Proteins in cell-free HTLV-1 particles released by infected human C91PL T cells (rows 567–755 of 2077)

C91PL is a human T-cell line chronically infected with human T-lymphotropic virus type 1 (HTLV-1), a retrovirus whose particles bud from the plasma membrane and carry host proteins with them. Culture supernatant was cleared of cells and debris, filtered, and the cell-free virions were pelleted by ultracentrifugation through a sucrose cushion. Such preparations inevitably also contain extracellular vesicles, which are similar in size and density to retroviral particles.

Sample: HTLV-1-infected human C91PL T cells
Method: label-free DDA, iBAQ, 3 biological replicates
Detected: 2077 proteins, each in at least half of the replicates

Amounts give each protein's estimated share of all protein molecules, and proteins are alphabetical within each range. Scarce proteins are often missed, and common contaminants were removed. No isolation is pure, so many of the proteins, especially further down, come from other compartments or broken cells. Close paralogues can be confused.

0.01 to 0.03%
gene name,protein id
ABCE1,P61221
ACAT2,Q9BWD1
ACO1,P21399
ADH5,P11766
ADK,P55263
AHCYL1,O43865
ALDH9A1,P49189
ANP32A,P39687
AP2M1,Q96CW1
APEX1,P27695
ARF4,P18085
ARF5,P84085
ARG1,P05089
ARL6IP5,O75915
ATP2B4,P23634
ATP5MK,Q96IX5
ATP6V1E1,P36543
B4GAT1,O43505
BAG2,O95816
BAG5,Q9UL15
BHMT,Q93088
BLVRA,P53004
BNIP1,Q12981
BOLA2,Q9H3K6
CAD,P27708
CAND1,Q86VP6
CBX5,P45973
CCL1,P22362
CD53,P19397
CDC37,Q16543
CDH5,P33151
CDK11A/CDK11B,Q9UQ88
CEP290,O15078
COPA,P53621
COX4I1,P13073
CPNE3,O75131
CS,O75390
CXCR4,P61073
CYFIP2,Q96F07
DHRS2,Q13268
DHX15,O43143
DHX9,Q08211
DNM1L,O00429
DYNLL1,P63167
EBI3,Q14213
ECHS1,P30084
EEF1D,P29692
EFEMP1,Q12805
EFHD2,Q96C19
EIF3I,Q13347
ENDOD1,O94919
ENOPH1,Q9UHY7
ETF1,P62495
EXT1,Q16394
F11R,Q9Y624
FDPS,P14324
FKBP4,Q02790
FMNL1,O95466
FNBP1,Q96RU3
FYN,P06241
G6PD,P11413
GARS1,P41250
GLIPR2,Q9H4G4
GLOD4,Q9HC38
GLRX5,Q86SX6
GLTP,Q9NZD2
GNAQ,P50148
GOT1,P17174
GRHPR,Q9UBQ7
GSTA3/GSTA2/GSTA1,Q16772
H1-10,Q92522
H1-2,P16403
HADHA,P40939
HGD,Q93099
HLA-G,P17693
HMGB1/HMGB1P1,P09429
HNRNPH1,P31943
HPRT1,P00492
HSP90B1,P14625
HSPA4,P34932
HSPH1,Q92598
HYOU1,Q9Y4L1
ICAM2,P13598
IDI1,Q13907
IQGAP1,P46940
ITGAL,P20701
ITGB2,P05107
JUP,P14923
KCNN4,O15554
KHDRBS1,Q07666
LGALS3,P17931
LGALS8,O00214
LIMA1,Q9UHB6
LRRC57,Q8N9N7
MCAM,P43121
MIPEP,Q99797
MOV10,Q9HCE1
MT-CO2,P00403
MTPN,P58546
MVB12B,Q9H7P6
MYL6,P60660
NARS1,O43776
NAT10,Q9H0A0
NPEPPS,P55786
OTUB1,Q96FW1
PDIA3,P30101
PHGDH,O43175
PLOD1,Q02809
PNPO,Q9NVS9
PPIB,P23284
PRKACB,P22694
PRKAR1A,P10644
PRKCB,P05771
PRKCD,Q05655
PSMA2,P25787
PSMA3,P25788
PSMB3,P49720
PSMB4,P28070
PSMC3,P17980
PSMD11,O00231
PSMD12,O00232
PSMD2,Q13200
PSMD3,O43242
PSMD7,P51665
PTBP1,P26599
PTP4A3,O75365
RAB18,Q9NP72
RAB1B,Q9H0U4
RAB22A,Q9UL26
RAB27B,O00194
RAB32,Q13637
RAD50,Q92878
RANBP1,P43487
RDX,P35241
RHOB,P62745
RNH1,P13489
RTN3,O95197
SEC61G,P60059
SEPTIN2,Q15019
SERINC3,Q13530
SFPQ,P23246
SLC38A5,Q8WUX1
SLC39A14,Q15043
SLC43A2,Q8N370
SLC44A1,Q8WWI5
SNRPD2,P62316
SNX11,Q9Y5W9
SRC,P12931
SSR4,P51571
STK26,Q9P289
STOML2,Q9UJZ1
STX11,O75558
STXBP2,Q15833
SURF4,O15260
SYNE2,Q8WXH0
SYNGR3,O43761
TBCA,O75347
TIMP1,P01033
TMED9,Q9BVK6
TNFAIP3,P21580
TNFSF9,P41273
TOP2A,P11388
TPT1,P13693
TRAF1,Q13077
TSPAN4,O14817
TTLL5,Q6EMB2
TUBB6,Q9BUF5
UQCRC1,P31930
USP14,P54578
WASF2,Q9Y6W5
ZAP70,P43403
ZC3HAV1,Q7Z2W4
ZDHHC20,Q5W0Z9

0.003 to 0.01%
gene,protein id
ACADVL,P49748
AHSA1,O95433
APRT,P07741
CA2,P00918
CNDP2,Q96KP4
DARS1,P14868
DRC3,Q9H069
GART,P22102
HEXA,P06865
LMNA,P02545
PSMA5,P28066
PSMC2,P35998
PSMD8,P48556
RBBP4,Q09028
SLC38A2,Q96QD8
TMA7,Q9Y2S6